## Homo sapiens NDUFV1 (NADH dehydrogenase [ubiquinone] flavoprotein 1, mitochondrial) [P49821] (entries 1 to 283 of 1133)

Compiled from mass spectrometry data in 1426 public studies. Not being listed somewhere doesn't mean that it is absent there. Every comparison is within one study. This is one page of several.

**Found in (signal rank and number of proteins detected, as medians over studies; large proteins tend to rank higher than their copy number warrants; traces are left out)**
- interventricular septum; #120 of 5400 (1 study)
- right ventricle myocardium; #100 of 2600 (1 study)
- occipital artery; #140 of 4200 (1 study)
- CA1 region of hippocampus; #150 of 5300 (1 study)
- right atrium; #150 of 5200 (2 studies, 140 to 160)
- left atrium; #150 of 5300 (1 study)
- left ventricle myocardium; #110 of 2700 (3 studies, 71 to 280)
- left ventricle; #160 of 5000 (5 studies, 120 to 300)
- temporal artery; #150 of 4200 (1 study)
- placental villi (Homo sapiens with Zika virus); #130 of 3200 (1 study)
- entorhinal cortex; #160 of 4800 (1 study)
- placental villi; #150 of 3200 (1 study)
- perirhinal cortex; #180 of 4900 (1 study)
- heart left ventricle; #150 of 3100 (5 studies, 94 to 170)
- kidney tubules; #190 of 5000 (1 study)
- pancreatic stroma; #220 of 5300 (1 study)
- premotor cortex; #190 of 3700 (1 study)
- right atrial appendage; #200 of 3900 (1 study)
- left atrial appendage; #170 of 2200 (1 study)
- sensorimotor cortex; #220 of 3200 (1 study)
- type 2 skeletal muscle fibers; #170 of 1900 (1 study)
- skeletal muscle fibers; #180 of 2200 (7 studies, 130 to 400)
- proximal tubular epithelial cells; #320 of 6400 (1 study)
- myocardium; #220 of 2800 (1 study)
- prefrontal cortex; #300 of 5000 (2 studies, 230 to 380)
- type 1 skeletal muscle fibers; #190 of 1900 (1 study)
- cerebral cortex; #320 of 5500 (5 studies, 190 to 490)
- heart; #220 of 2400 (6 studies, 110 to 430)
- iPSC-derived cardioids; #310 of 4600 (1 study)
- Purkinje cells; #270 of 3400 (1 study)
- HBLAK cells; #230 of 2400 (1 study)
- cerebellum; #290 of 3700 (5 studies, 200 to 370)
- BT12 cells; #240 of 2400 (1 study)
- kidney tubulointerstitium; #410 of 6800 (1 study)
- middle temporal gyrus; #290 of 3200 (1 study)
- kidney cortex; #350 of 4600 (2 studies, 240 to 460)
- muscle-tendon tissue; #280 of 3000 (1 study)
- hippocampus; #340 of 4100 (4 studies, 160 to 390)
- jejunal enterocytes; #420 of 6200 (1 study)
- iris; #290 of 2800 (1 study)
- synovial membrane; #470 of 7000 (1 study)
- skeletal muscle; #260 of 2100 (17 studies, middle half 190 to 280)
- adipocytes; #370 of 3700 (2 studies, 320 to 410)
- brainstem; #390 of 4000 (1 study)
- KYSE-270 cells; #550 of 8300 (1 study)
- cultured adipocytes; #470 of 6000 (1 study)
- parietal cortex; #370 of 3700 (1 study)
- soleus muscle; #420 of 4700 (2 studies, 160 to 670)
- occipital cortex; #380 of 3800 (1 study)
- cardiac organoids; #450 of 5200 (2 studies, 350 to 550)
- PeTa cells; #380 of 3700 (1 study)
- valve interstitial cells; #560 of 7600 (1 study)
- giant cell tumor of bone cells; #540 of 7000 (1 study)
- frontal cortex; #390 of 3500 (6 studies, 250 to 1000)
- OV231 cells; #560 of 7200 (1 study)
- induced hepatocytes; #510 of 5900 (1 study)
- N/TERT-1 keratinocytes; #550 of 6900 (1 study)
- differentiated neural progenitor cells; #510 of 5900 (1 study)
- dentate gyrus; #480 of 4900 (1 study)
- SNU-387 cells; #540 of 6300 (2 studies, 120 to 960)
- olfactory bulb; #380 of 3000 (2 studies, 320 to 440)
- substantia nigra; #390 of 3200 (4 studies, 190 to 500)
- anterior lens capsule; #510 of 5500 (1 study)
- Merkel cell carcinoma xenograft tumor (Homo sapiens with Mus musculus); #720 of 11000 (1 study)
- TT cells; #630 of 8100 (1 study)
- primary hepatocytes; #490 of 4900 (3 studies, 430 to 760)
- temporal cortex; #500 of 4800 (2 studies, 450 to 540)
- exocrine pancreas; #550 of 5800 (2 studies, 480 to 630)
- pheochromocytoma cells; #440 of 3600 (1 study)
- bile duct; #500 of 4600 (1 study)
- craniopharyngioma; #450 of 3600 (1 study)
- prostate tumor orthograft (Homo sapiens with Mus musculus); #410 of 3000 (1 study)
- jejunal mucosa; #610 of 6400 (1 study)
- osteoblasts; #640 of 7100 (1 study)
- cervical squamous cell carcinoma cells; #610 of 6300 (1 study)
- osteosarcoma cells; #650 of 7100 (1 study)
- SU.86.86 cells; #690 of 7900 (1 study)
- LS180 cells; #810 of 11000 (1 study)
- retina; #510 of 4100 (2 studies, 340 to 680)
- chorionic villi; #310 of 1500 (1 study)
- temporal lobe; #500 of 3800 (1 study)
- SCaBER cells; #600 of 5400 (1 study)
- iPSC-derived cardiomyocytes; #550 of 4600 (8 studies, middle half 420 to 1000)
- acute myeloid leukemia cells; #540 of 4300 (1 study)
- tubulointerstitium; #300 of 1300 (1 study)
- CD4+CCR6+ T cells; #590 of 5000 (1 study)
- medulloblastoma tumor; #770 of 8300 (1 study)
- colon goblet cells; #700 of 6800 (1 study)
- bone marrow plasma cells; #610 of 4900 (2 studies, 600 to 620)
- colon mucosa; #530 of 3700 (4 studies, 420 to 710)
- enteroids; #690 of 6300 (1 study)
- hepatocytes; #520 of 3500 (7 studies, 390 to 1100)
- A431/CCKBR cells; #520 of 3500 (1 study)
- medulloblastoma; #760 of 7700 (2 studies, 740 to 780)
- peripheral blood AML blasts; #650 of 5500 (1 study)
- motor cortex; #490 of 3000 (1 study)
- organotypic epidermis; #730 of 6700 (1 study)
- cancer-associated fibroblasts; #740 of 6700 (2 studies, 540 to 930)
- peripheral blood leukemia cells; #680 of 5600 (3 studies, 660 to 790)
- brain parenchyma; #220 of 570 (1 study)
- NCI-H660 cells; #890 of 9500 (1 study)
- brain; #600 of 4300 (6 studies, 230 to 650)
- AML blasts; #700 of 5800 (2 studies, 690 to 710)
- HEK293 Flp-In cells; #850 of 8400 (1 study)
- kidney; #480 of 2700 (10 studies, middle half 350 to 550)
- myospheres; #460 of 2500 (1 study)
- H4 cells; #670 of 5100 (1 study)
- AML cells; #720 of 5800 (4 studies, 430 to 1600)
- prostate; #650 of 4700 (2 studies, 590 to 700)
- pancreas; #640 of 4500 (5 studies, 600 to 1200)
- SW1710 cells; #480 of 2500 (1 study)
- NUGC-4 cells; #470 of 2300 (1 study)
- transplanted colon organoids; #670 of 4700 (1 study)
- DKFZ-BT66 cells; #750 of 5700 (1 study)
- neurons; #760 of 5800 (1 study)
- mesangial cells; #830 of 6800 (1 study)
- UPMD2 cells; #570 of 3200 (1 study)
- iPSC-derived neural cells; #920 of 8300 (1 study)
- dorsolateral prefrontal cortex; #540 of 2800 (1 study)
- intestinal organoid monolayers (Homo sapiens with microbial community); #810 of 6300 (1 study)
- KM12L4a cells; #770 of 5600 (1 study)
- peripheral blood leukocytes; #660 of 4100 (1 study)
- brain microvascular endothelial cells; #720 of 4900 (5 studies, 690 to 1600)
- nasal mucosa; #650 of 4000 (1 study)
- RC-K8 cells; #910 of 7800 (1 study)
- adrenal medulla; #510 of 2400 (1 study)
- endothelial colony forming cells; #950 of 8300 (1 study)
- DKFZ-BT40 cells; #790 of 5600 (1 study)
- mobilized peripheral blood CD34+ cells; #960 of 8300 (1 study)
- cardiac microtissue; #610 of 3300 (1 study)
- intestinal epithelial cell monolayers; #780 of 5500 (1 study)
- pericytes; #850 of 6500 (1 study)
- skin tumor; #860 of 6500 (1 study)
- Burkitt lymphoma tumor; #740 of 4900 (1 study)
- VM-Cub-1 cells; #520 of 2400 (1 study)
- hepatocyte spheroids; #600 of 3200 (3 studies, 590 to 1300)
- astrocytes (Homo sapiens with Human immunodeficiency virus 1 with Severe acute respiratory syndrome coronavirus 2); #800 of 5600 (1 study)
- iPSC-derived neuronal cells; #940 of 7600 (1 study)
- 92-1 cells; #580 of 2900 (1 study)
- liver; #740 of 4700 (21 studies, middle half 650 to 880)
- prostate cancer organoids; #910 of 7100 (1 study)
- iPSC-derived dopaminergic neurons; #1000 of 8800 (1 study)
- LS1034 cells; #980 of 7900 (1 study)
- induced neurons; #840 of 5900 (5 studies, 550 to 1300)
- thoracic aorta; #910 of 6800 (1 study)
- differentiated neurons; #630 of 3200 (1 study)
- NB1 cells; #1000 of 8300 (2 studies, 900 to 1100)
- colon; #730 of 4300 (9 studies, middle half 640 to 980)
- pelvis; #820 of 5400 (1 study)
- MCF7 and T47D cells; #970 of 7400 (1 study)
- lung adenocarcinoma cells; #950 of 7100 (2 studies, 530 to 1400)
- astrocytes (Homo sapiens with Severe acute respiratory syndrome coronavirus 2); #840 of 5600 (1 study)
- VCaP cells; #890 of 6300 (2 studies, 840 to 950)
- A549 cells (Homo sapiens with Human adenovirus C serotype 5); #850 of 5600 (1 study)
- rectal cancer; #720 of 4000 (1 study)
- liver sinusoidal endothelial cells; #940 of 6800 (1 study)
- SK-BR-3 cells; #770 of 4400 (2 studies, 590 to 950)
- cultured cancer cells; #1100 of 8300 (1 study)
- prostate tumor xenograft; #450 of 1500 (1 study)
- decidua; #510 of 1900 (1 study)
- A2780 cells; #1000 of 7300 (3 studies, 670 to 1600)
- patient-derived tumoroids; #960 of 6600 (1 study)
- CD4+ T cells; #850 of 5200 (4 studies, 650 to 1500)
- TEX cells; #970 of 6800 (1 study)
- JJN-3 cells; #1100 of 8400 (1 study)
- RT-112 cells; #600 of 2600 (1 study)
- ileum; #710 of 3500 (1 study)
- metastatic pancreatic ductal adenocarcinoma tumor; #1000 of 7000 (1 study)
- memory T cells; #890 of 5500 (1 study)
- OVSAHO cells; #840 of 5000 (1 study)
- intrahepatic cholangiocarcinoma cell lines; #620 of 2700 (1 study)
- urinary bladder; #810 of 4600 (1 study)
- internal thoracic artery endothelial cells; #660 of 3000 (1 study)
- pancreatic β-like cell spheroids; #580 of 2400 (1 study)
- double-positive cells; #920 of 5800 (1 study)
- exocrine pancreas parenchyma; #600 of 2500 (1 study)
- nasal epithelium ALI culture (Homo sapiens with Severe acute respiratory syndrome coronavirus 2); #790 of 4300 (1 study)
- epidermal keratinocytes; #710 of 3400 (2 studies, 700 to 710)
- A549-hACE2 cells; #1000 of 6700 (1 study)
- HepG2 cells; #930 of 5800 (21 studies, middle half 830 to 1200)
- adrenal gland; #970 of 6300 (3 studies, 880 to 1100)
- limbal epithelial stem cells; #780 of 4100 (1 study)
- A549 cells (Homo sapiens with Influenza A virus); #1000 of 7100 (4 studies, 880 to 1100)
- retinal pigment epithelium; #1000 of 7100 (1 study)
- leukemic stem/progenitor cells; #1100 of 7800 (1 study)
- intervertebral disc (Homo sapiens with Mycobacterium tuberculosis); #460 of 1400 (1 study)
- MFM223 and MDA-MB-231 cells; #1000 of 6900 (1 study)
- COR-L24 cells; #1100 of 8500 (1 study)
- jejunal enteroids; #1000 of 6700 (1 study)
- nasal epithelium ALI culture; #810 of 4300 (1 study)
- RPMI-8226 cells; #970 of 6200 (2 studies, 890 to 1100)
- cortical organoids; #870 of 4900 (4 studies, 680 to 1300)
- CD34+ hematopoietic stem/progenitor cells; #1000 of 7000 (1 study)
- LP-1 cells; #1100 of 8100 (1 study)
- CD34+ bone marrow cells; #800 of 4100 (1 study)
- neural stem cells; #1100 of 8400 (2 studies, 1000 to 1300)
- Calu-3 cells; #1100 of 7400 (2 studies, 640 to 1500)
- gastric cancer cell lines; #1100 of 7500 (1 study)
- C-28/I2 cells; #780 of 3800 (1 study)
- ReN-derived astrocytes; #610 of 2300 (1 study)
- pancreatic islets; #860 of 4700 (3 studies, 480 to 1300)
- hepatic stellate cells; #1000 of 6400 (1 study)
- KMS-34 cells; #860 of 4700 (1 study)
- skin organoid epidermis; #1100 of 7100 (1 study)
- MKN45 cells; #630 of 2400 (1 study)
- chronic lymphocytic leukemia cells; #800 of 3800 (3 studies, 620 to 910)
- BT-549 cells; #990 of 5900 (4 studies, 850 to 1600)
- A549-hACE2 cells (Homo sapiens with Severe acute respiratory syndrome coronavirus 2); #1100 of 6700 (1 study)
- U251 cells; #950 of 5400 (3 studies, 840 to 1300)
- MEL202 R625G-DEG cells; #1200 of 7900 (1 study)
- iPSC-derived cardiac cells; #1100 of 6800 (1 study)
- naive T cells; #960 of 5400 (1 study)
- bone marrow mesenchymal stem cells; #970 of 5500 (2 studies, 750 to 1200)
- Ewing sarcoma cells; #1100 of 7300 (1 study)
- amygdala; #540 of 1700 (1 study)
- prostate cancer cells; #880 of 4500 (4 studies, 740 to 1300)
- pericytes (Homo sapiens with Severe acute respiratory syndrome coronavirus 2); #1100 of 6500 (1 study)
- colon organoids; #970 of 5400 (2 studies, 850 to 1100)
- luminal progenitor cells; #1000 of 5800 (1 study)
- pericytes (Homo sapiens with Human immunodeficiency virus 1 with Severe acute respiratory syndrome coronavirus 2); #1100 of 6500 (1 study)
- paraganglioma; #790 of 3500 (1 study)
- PSN1 cells; #1300 of 8900 (1 study)
- MV4-11 cells; #1100 of 6300 (6 studies, 960 to 1900)
- OPM-2 cells; #1200 of 8100 (1 study)
- iPSC-derived podocytes; #790 of 3400 (1 study)
- sputum; #690 of 2600 (1 study)
- BE(2)-C cells; #1000 of 5400 (2 studies, 870 to 1100)
- MCF7-TR cells; #760 of 3100 (1 study)
- SK-MEL-28 cells; #1100 of 7000 (2 studies, 1100 to 1200)
- pelvis bone marrow; #1000 of 5500 (1 study)
- OECM-1 cells; #1100 of 6700 (1 study)
- testis; #850 of 3900 (2 studies, 340 to 1400)
- HCCLM3 cells; #1000 of 5800 (1 study)
- Ewing sarcoma xenograft tumors (Homo sapiens with Mus musculus); #1000 of 5600 (1 study)
- 293T cells (Homo sapiens with Severe acute respiratory syndrome coronavirus 2); #1200 of 7600 (1 study)
- PEO1 cells; #1100 of 6300 (1 study)
- iPSC-derived neurons; #1100 of 6800 (6 studies, 530 to 1600)
- NCI-H23 cells; #1100 of 6100 (2 studies, 600 to 1500)
- urothelial tumor cells; #840 of 3700 (1 study)
- SW1463 cells; #1300 of 8600 (1 study)
- stem cell-derived cardiomyocyte aggregates; #870 of 4000 (1 study)
- LNCaP cells; #980 of 5000 (8 studies, middle half 910 to 1300)
- meninges; #730 of 2800 (2 studies, 690 to 770)
- skull bone marrow; #920 of 4300 (1 study)
- Tig120 fibroblasts; #820 of 3500 (1 study)
- H441 cells; #1200 of 7600 (3 studies, 870 to 1500)
- pancreatic duct-like organoids; #1000 of 5200 (2 studies, 950 to 1100)
- IGROV1 cells; #1000 of 5200 (1 study)
- MUTZ-3 cells; #910 of 4200 (1 study)
- Huh7 cells; #1200 of 7200 (11 studies, middle half 1100 to 1400)
- cholangiocytes; #1200 of 7500 (1 study)
- hESC-derived organoids; #1200 of 7200 (1 study)
- peripheral blood mononuclear cells; #1100 of 5900 (5 studies, 420 to 1400)
- NIH:OVCAR-3 cells; #1000 of 4900 (1 study)
- CuFi-5 cells; #860 of 3700 (1 study)
- U-87 MG cells; #1200 of 7400 (3 studies, 1000 to 1400)
- A549 cells (Homo sapiens with Influenza B virus); #1000 of 5300 (1 study)
- urothelial cells; #1200 of 7500 (1 study)
- LUHMES cells; #980 of 4700 (2 studies, 910 to 1100)
- Ishikawa cells; #1000 of 5400 (2 studies, 990 to 1100)
- MCF10A cells; #1100 of 5600 (9 studies, middle half 900 to 1300)
- iPSC-derived microglia; #1000 of 4800 (4 studies, 760 to 1200)
- OVCAR-3 cells; #1200 of 7300 (3 studies, 860 to 1900)
- SIG-M5 cells; #1100 of 5800 (1 study)
- KCNR cells; #1400 of 8700 (1 study)
- low-grade serous ovarian carcinoma cell lines; #1100 of 5500 (1 study)
- lung endothelial cells; #1300 of 8500 (1 study)
- iPSC-derived skeletal muscle cells; #500 of 1200 (1 study)
- microglia; #1200 of 7200 (1 study)
- white matter; #650 of 2000 (6 studies, 240 to 820)
- iPSC-derived retinal pigment epithelium; #1300 of 7600 (1 study)
- A549 cells; #1100 of 6200 (30 studies, middle half 930 to 1300)
- placenta barrier model; #1200 of 7000 (1 study)
- CHLA-266 cells; #760 of 2700 (1 study)
- CD3+ T cells; #810 of 3100 (1 study)
- U1 cells (Homo sapiens with Human immunodeficiency virus 1); #1200 of 6400 (1 study)
- monocytes (Homo sapiens with Zika virus); #780 of 2800 (1 study)
- vertebra; #1100 of 5700 (1 study)
- SK-N-BE(2) cells (Homo sapiens with Human alphaherpesvirus 3); #1100 of 5600 (1 study)
- UPMM2 cells; #800 of 3000 (1 study)
- SW480 cells; #1200 of 6700 (8 studies, middle half 1000 to 1300)
- LM3 cells; #1100 of 5300 (1 study)
- 22Rv1 cells; #1000 of 5100 (9 studies, middle half 900 to 1200)